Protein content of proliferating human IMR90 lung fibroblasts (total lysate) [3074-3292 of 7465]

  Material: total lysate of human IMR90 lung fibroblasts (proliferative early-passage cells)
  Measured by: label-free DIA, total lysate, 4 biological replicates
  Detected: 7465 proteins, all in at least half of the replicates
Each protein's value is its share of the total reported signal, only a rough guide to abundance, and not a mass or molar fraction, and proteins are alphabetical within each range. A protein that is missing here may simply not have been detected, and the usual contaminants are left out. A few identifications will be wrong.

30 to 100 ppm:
{"symbol": "A0A8I5KWQ7", "name": "Krev interaction trapped protein 1"}
{"symbol": "AASDHPPT", "name": "L-aminoadipate-semialdehyde dehydrogenase-phosphopantetheinyl transferase"}
{"symbol": "ABR", "name": "Active breakpoint cluster region-related protein"}
{"symbol": "ACACA", "name": "Acetyl-CoA carboxylase 1"}
{"symbol": "ACAD8", "name": "Isobutyryl-CoA dehydrogenase, mitochondrial"}
{"symbol": "ACSF2", "name": "Medium-chain acyl-CoA ligase ACSF2, mitochondrial"}
{"symbol": "ADD3", "name": "Gamma-adducin"}
{"symbol": "AFG3L2", "name": "Mitochondrial inner membrane m-AAA protease component AFG3L2"}
{"symbol": "ALG13", "name": "UDP-N-acetylglucosamine transferase subunit ALG13"}
{"symbol": "ANKFY1", "name": "Rabankyrin-5"}
{"symbol": "ANO6", "name": "Anoctamin-6"}
{"symbol": "APP", "name": "Amyloid-beta precursor protein"}
{"symbol": "ARFIP2", "name": "Arfaptin-2"}
{"symbol": "ARIH1", "name": "E3 ubiquitin-protein ligase ARIH1"}
{"symbol": "ARMC8", "name": "Armadillo repeat-containing protein 8"}
{"symbol": "ASAH1", "name": "Acid ceramidase"}
{"symbol": "ATP2B1", "name": "Plasma membrane calcium-transporting ATPase 1"}
{"symbol": "BANF1", "name": "Barrier-to-autointegration factor"}
{"symbol": "BCL2L12", "name": "Bcl-2-like protein 12"}
{"symbol": "BROX", "name": "BRO1 domain-containing protein BROX"}
{"symbol": "C18orf32", "name": "UPF0729 protein C18orf32"}
{"symbol": "C5orf22", "name": "UPF0489 protein C5orf22"}
{"symbol": "CANT1", "name": "Soluble calcium-activated nucleotidase 1"}
{"symbol": "CAPN5", "name": "Calpain-5"}
{"symbol": "CASP3", "name": "Caspase-3"}
{"symbol": "CDC42EP1", "name": "Cdc42 effector protein 1"}
{"symbol": "CDKN2AIP", "name": "CDKN2A-interacting protein"}
{"symbol": "CEP89", "name": "Centrosomal protein of 89 kDa"}
{"symbol": "CHD4", "name": "Chromodomain-helicase-DNA-binding protein 4"}
{"symbol": "CLIP2", "name": "CAP-Gly domain-containing linker protein 2"}
{"symbol": "CLN3", "name": "Battenin"}
{"symbol": "CLPB", "name": "Mitochondrial disaggregase"}
{"symbol": "CLPX", "name": "ATP-dependent clpX-like chaperone, mitochondrial"}
{"symbol": "COG1", "name": "Conserved oligomeric Golgi complex subunit 1"}
{"symbol": "COMMD10", "name": "COMM domain-containing protein 10"}
{"symbol": "CPSF2", "name": "Cleavage and polyadenylation specificity factor subunit 2"}
{"symbol": "CTCF", "name": "Transcriptional repressor CTCF"}
{"symbol": "CYC1", "name": "Cytochrome c1, heme protein, mitochondrial"}
{"symbol": "CYTH3", "name": "Cytohesin-3"}
{"symbol": "DDX41", "name": "Probable ATP-dependent RNA helicase DDX41"}
{"symbol": "DEGS1", "name": "Sphingolipid delta(4)-desaturase DES1"}
{"symbol": "DHX37", "name": "Probable ATP-dependent RNA helicase DHX37"}
{"symbol": "DSP", "name": "Desmoplakin"}
{"symbol": "DTD1", "name": "D-aminoacyl-tRNA deacylase 1"}
{"symbol": "EFL1", "name": "Elongation factor-like GTPase 1"}
{"symbol": "EIF2B3", "name": "Translation initiation factor eIF2B subunit gamma"}
{"symbol": "EIF5B", "name": "Eukaryotic translation initiation factor 5B"}
{"symbol": "ELMO2", "name": "Engulfment and cell motility protein 2"}
{"symbol": "ERLEC1", "name": "Endoplasmic reticulum lectin 1"}
{"symbol": "FAM98B", "name": "Protein FAM98B"}
{"symbol": "FAN1", "name": "Fanconi-associated nuclease 1"}
{"symbol": "FBLN1", "name": "Fibulin-1"}
{"symbol": "FBN1", "name": "Fibrillin-1"}
{"symbol": "FNDC3B", "name": "Fibronectin type III domain-containing protein 3B"}
{"symbol": "FNIP1", "name": "Folliculin-interacting protein 1"}
{"symbol": "FRMD6", "name": "FERM domain-containing protein 6"}
{"symbol": "FZD6", "name": "Frizzled-6"}
{"symbol": "GALNT5", "name": "Polypeptide N-acetylgalactosaminyltransferase 5"}
{"symbol": "GLT8D1", "name": "Glycosyltransferase 8 domain-containing protein 1"}
{"symbol": "GNL3", "name": "Guanine nucleotide-binding protein-like 3"}
{"symbol": "GORASP1", "name": "Golgi reassembly-stacking protein 1"}
{"symbol": "GPSM1", "name": "G-protein-signaling modulator 1"}
{"symbol": "GPX4", "name": "Phospholipid hydroperoxide glutathione peroxidase GPX4"}
{"symbol": "GRAMD1A", "name": "Protein Aster-A"}
{"symbol": "GRN", "name": "Progranulin"}
{"symbol": "GTF2F2", "name": "General transcription factor IIF subunit 2"}
{"symbol": "GTF3C5", "name": "General transcription factor 3C polypeptide 5"}
{"symbol": "GYS1", "name": "Glycogen [starch] synthase, muscle"}
{"symbol": "HABP4", "name": "Intracellular hyaluronan-binding protein 4"}
{"symbol": "HACL1", "name": "2-hydroxyacyl-CoA lyase 1"}
{"symbol": "HBS1L", "name": "HBS1-like protein"}
{"symbol": "HINT3", "name": "Adenosine 5'-monophosphoramidase HINT3"}
{"symbol": "HSPA13", "name": "Heat shock 70 kDa protein 13"}
{"symbol": "HUWE1", "name": "E3 ubiquitin-protein ligase HUWE1"}
{"symbol": "IDUA", "name": "Alpha-L-iduronidase"}
{"symbol": "IL10RB", "name": "Interleukin-10 receptor subunit beta"}
{"symbol": "IPO11", "name": "Importin-11"}
{"symbol": "IRF2BP1", "name": "Interferon regulatory factor 2-binding protein 1"}
{"symbol": "KHDRBS3", "name": "KH domain-containing, RNA-binding, signal transduction-associated protein 3"}
{"symbol": "KIDINS220", "name": "Kinase D-interacting substrate of 220 kDa"}
{"symbol": "KIF1C", "name": "Kinesin-like protein KIF1C"}
{"symbol": "KIF2A", "name": "Kinesin-like protein KIF2A"}
{"symbol": "KRT19", "name": "Keratin, type I cytoskeletal 19"}
{"symbol": "KYAT3", "name": "Kynurenine--oxoglutarate transaminase 3"}
{"symbol": "LARS2", "name": "Leucine--tRNA ligase, mitochondrial"}
{"symbol": "LGALS8", "name": "Galectin-8"}
{"symbol": "LNPEP", "name": "Leucyl-cystinyl aminopeptidase"}
{"symbol": "LNPK", "name": "Endoplasmic reticulum junction formation protein lunapark"}
{"symbol": "LRRC8A", "name": "Volume-regulated anion channel subunit LRRC8A"}
{"symbol": "LTV1", "name": "Protein LTV1 homolog"}
{"symbol": "LUM", "name": "Lumican"}
{"symbol": "LYRM7", "name": "Complex III assembly factor LYRM7"}
{"symbol": "MAD2L1BP", "name": "MAD2L1-binding protein"}
{"symbol": "MBD3", "name": "Methyl-CpG-binding domain protein 3"}
{"symbol": "MBOAT2", "name": "Membrane-bound glycerophospholipid O-acyltransferase 2"}
{"symbol": "MED16", "name": "Mediator of RNA polymerase II transcription subunit 16"}
{"symbol": "MED4", "name": "Mediator of RNA polymerase II transcription subunit 4"}
{"symbol": "MIS12", "name": "Protein MIS12 homolog"}
{"symbol": "MOB2", "name": "MOB kinase activator 2"}
{"symbol": "MON2", "name": "Protein MON2 homolog"}
{"symbol": "MPP1", "name": "55 kDa erythrocyte membrane protein"}
{"symbol": "MPRIP", "name": "Myosin phosphatase Rho-interacting protein"}
{"symbol": "MRE11", "name": "Double-strand break repair protein MRE11"}
{"symbol": "MRPS18A", "name": "Large ribosomal subunit protein mL66"}
{"symbol": "MRPS22", "name": "Small ribosomal subunit protein mS22"}
{"symbol": "MRPS23", "name": "Small ribosomal subunit protein mS23"}
{"symbol": "MSI2", "name": "RNA-binding protein Musashi homolog 2"}
{"symbol": "MSRA", "name": "Mitochondrial peptide methionine sulfoxide reductase"}
{"symbol": "NAAA", "name": "N-acylethanolamine-hydrolyzing acid amidase"}
{"symbol": "NASP", "name": "Nuclear autoantigenic sperm protein"}
{"symbol": "NBR1", "name": "Next to BRCA1 gene 1 protein"}
{"symbol": "NCBP3", "name": "Nuclear cap-binding protein subunit 3"}
{"symbol": "NDFIP2", "name": "NEDD4 family-interacting protein 2"}
{"symbol": "NECTIN2", "name": "Nectin-2"}
{"symbol": "NEK6", "name": "Serine/threonine-protein kinase Nek6"}
{"symbol": "NEXN", "name": "Nexilin"}
{"symbol": "NFIC", "name": "Nuclear factor 1 C-type"}
{"symbol": "NFIX", "name": "Nuclear factor 1 X-type"}
{"symbol": "NHERF2", "name": "Na(+)/H(+) exchange regulatory cofactor NHE-RF2"}
{"symbol": "NOC2L", "name": "Nucleolar complex protein 2 homolog"}
{"symbol": "NOTCH3", "name": "Neurogenic locus notch homolog protein 3"}
{"symbol": "NUP98", "name": "Nuclear pore complex protein Nup98-Nup96"}
{"symbol": "PARN", "name": "Poly(A)-specific ribonuclease PARN"}
{"symbol": "PDK2", "name": "[Pyruvate dehydrogenase (acetyl-transferring)] kinase isozyme 2, mitochondrial"}
{"symbol": "PDP1", "name": "[Pyruvate dehydrogenase [acetyl-transferring]]-phosphatase 1, mitochondrial"}
{"symbol": "PIGK", "name": "GPI-anchor transamidase"}
{"symbol": "PLPBP", "name": "Pyridoxal phosphate homeostasis protein"}
{"symbol": "PLXND1", "name": "Plexin-D1"}
{"symbol": "PNPT1", "name": "Polyribonucleotide nucleotidyltransferase 1, mitochondrial"}
{"symbol": "POLA1", "name": "DNA polymerase alpha catalytic subunit"}
{"symbol": "POLD1", "name": "DNA polymerase delta catalytic subunit"}
{"symbol": "POLR1B", "name": "DNA-directed RNA polymerase I subunit RPA2"}
{"symbol": "POLR2C", "name": "DNA-directed RNA polymerase II subunit RPB3"}
{"symbol": "POP4", "name": "Ribonuclease P protein subunit p29"}
{"symbol": "PPWD1", "name": "Peptidylprolyl isomerase domain and WD repeat-containing protein 1"}
{"symbol": "PRUNE1", "name": "Exopolyphosphatase PRUNE1"}
{"symbol": "PTPN23", "name": "Tyrosine-protein phosphatase non-receptor type 23"}
{"symbol": "QKI", "name": "KH domain-containing RNA-binding protein QKI"}
{"symbol": "RAB31", "name": "Ras-related protein Rab-31"}
{"symbol": "RACGAP1", "name": "Rac GTPase-activating protein 1"}
{"symbol": "RBBP9", "name": "Serine hydrolase RBBP9"}
{"symbol": "RBM10", "name": "RNA-binding protein 10"}
{"symbol": "RCCD1", "name": "RCC1 domain-containing protein 1"}
{"symbol": "RDH14", "name": "Retinol dehydrogenase 14"}
{"symbol": "RFC5", "name": "Replication factor C subunit 5"}
{"symbol": "RGP1", "name": "RAB6A-GEF complex partner protein 2"}
{"symbol": "RIMOC1", "name": "RAB7A-interacting MON1-CCZ1 complex subunit 1"}
{"symbol": "RMND1", "name": "Required for meiotic nuclear division protein 1 homolog"}
{"symbol": "RNF11", "name": "RING finger protein 11"}
{"symbol": "RPF1", "name": "Ribosome production factor 1"}
{"symbol": "RPP40", "name": "Ribonuclease P protein subunit p40"}
{"symbol": "RTN3", "name": "Reticulon-3"}
{"symbol": "SCPEP1", "name": "Retinoid-inducible serine carboxypeptidase"}
{"symbol": "SDC4", "name": "Syndecan-4"}
{"symbol": "SDE2", "name": "Splicing regulator SDE2"}
{"symbol": "SEC22A", "name": "Vesicle-trafficking protein SEC22a"}
{"symbol": "SEC24A", "name": "Protein transport protein Sec24A"}
{"symbol": "SELENOI", "name": "Ethanolaminephosphotransferase 1"}
{"symbol": "SEPTIN10", "name": "Septin-10"}
{"symbol": "SH3KBP1", "name": "SH3 domain-containing kinase-binding protein 1"}
{"symbol": "SKIC2", "name": "Superkiller complex protein 2"}
{"symbol": "SLC16A7", "name": "Monocarboxylate transporter 2"}
{"symbol": "SLC25A32", "name": "Solute carrier family 25 member 32"}
{"symbol": "SLC25A6", "name": "ADP/ATP translocase 3"}
{"symbol": "SLC33A1", "name": "Acetyl-coenzyme A transporter 1"}
{"symbol": "SLC35B3", "name": "Adenosine 3'-phospho 5'-phosphosulfate transporter 2"}
{"symbol": "SLC43A3", "name": "Equilibrative nucleobase transporter 1"}
{"symbol": "SLC5A3", "name": "Sodium/myo-inositol cotransporter"}
{"symbol": "SMC4", "name": "Structural maintenance of chromosomes protein 4"}
{"symbol": "SMCHD1", "name": "Structural maintenance of chromosomes flexible hinge domain-containing protein 1"}
{"symbol": "SNAP29", "name": "Synaptosomal-associated protein 29"}
{"symbol": "SNF8", "name": "Vacuolar-sorting protein SNF8"}
{"symbol": "SPATS2L", "name": "SPATS2-like protein"}
{"symbol": "SRA1", "name": "Steroid receptor RNA activator 1"}
{"symbol": "SREK1", "name": "Splicing regulatory glutamine/lysine-rich protein 1"}
{"symbol": "STEAP3", "name": "Metalloreductase STEAP3"}
{"symbol": "STXBP6", "name": "Syntaxin-binding protein 6"}
{"symbol": "SWAP70", "name": "Switch-associated protein 70"}
{"symbol": "SYMPK", "name": "Symplekin"}
{"symbol": "TACO1", "name": "Translational activator of cytochrome c oxidase 1"}
{"symbol": "TAF12", "name": "Transcription initiation factor TFIID subunit 12"}
{"symbol": "TBC1D23", "name": "TBC1 domain family member 23"}
{"symbol": "TBC1D5", "name": "TBC1 domain family member 5"}
{"symbol": "TEX30", "name": "Testis-expressed protein 30"}
{"symbol": "TFB2M", "name": "Dimethyladenosine transferase 2, mitochondrial"}
{"symbol": "TJP1", "name": "Tight junction protein 1"}
{"symbol": "TNPO2", "name": "Transportin-2"}
{"symbol": "TOM1", "name": "Target of Myb1 membrane trafficking protein"}
{"symbol": "TOM1L2", "name": "TOM1-like protein 2"}
{"symbol": "TOP2A", "name": "DNA topoisomerase 2-alpha"}
{"symbol": "TRAF2", "name": "TNF receptor-associated factor 2"}
{"symbol": "TRAM2", "name": "Translocating chain-associated membrane protein 2"}
{"symbol": "TRIM3", "name": "Tripartite motif-containing protein 3"}
{"symbol": "TRIM65", "name": "E3 ubiquitin-protein ligase TRIM65"}
{"symbol": "TRIOBP", "name": "TRIO and F-actin-binding protein"}
{"symbol": "TRIP12", "name": "E3 ubiquitin-protein ligase TRIP12"}
{"symbol": "TSEN2", "name": "tRNA-splicing endonuclease subunit Sen2"}
{"symbol": "TTC13", "name": "Tetratricopeptide repeat protein 13"}
{"symbol": "TTC27", "name": "Tetratricopeptide repeat protein 27"}
{"symbol": "TTC9C", "name": "Tetratricopeptide repeat protein 9C"}
{"symbol": "U2SURP", "name": "U2 snRNP-associated SURP motif-containing protein"}
{"symbol": "UACA", "name": "Uveal autoantigen with coiled-coil domains and ankyrin repeats"}
{"symbol": "UBA5", "name": "Ubiquitin-like modifier-activating enzyme 5"}
{"symbol": "UBP1", "name": "Upstream-binding protein 1"}
{"symbol": "UBQLN2", "name": "Ubiquilin-2"}
{"symbol": "UHRF1", "name": "E3 ubiquitin-protein ligase UHRF1"}
{"symbol": "USP7", "name": "Ubiquitin carboxyl-terminal hydrolase 7"}
{"symbol": "UTRN", "name": "Utrophin"}
{"symbol": "VAC14", "name": "Protein VAC14 homolog"}
{"symbol": "VAMP3", "name": "Vesicle-associated membrane protein 3"}
{"symbol": "VPS26B", "name": "Vacuolar protein sorting-associated protein 26B"}
{"symbol": "VPS4B", "name": "Vacuolar protein sorting-associated protein 4B"}
{"symbol": "WASHC4", "name": "WASH complex subunit 4"}
{"symbol": "WDR3", "name": "WD repeat-containing protein 3"}
{"symbol": "WDR55", "name": "WD repeat-containing protein 55"}
{"symbol": "WFS1", "name": "Wolframin"}
{"symbol": "YAP1", "name": "Transcriptional coactivator YAP1"}
{"symbol": "ZFP36L1", "name": "mRNA decay activator protein ZFP36L1"}
{"symbol": "ZFYVE21", "name": "Zinc finger FYVE domain-containing protein 21"}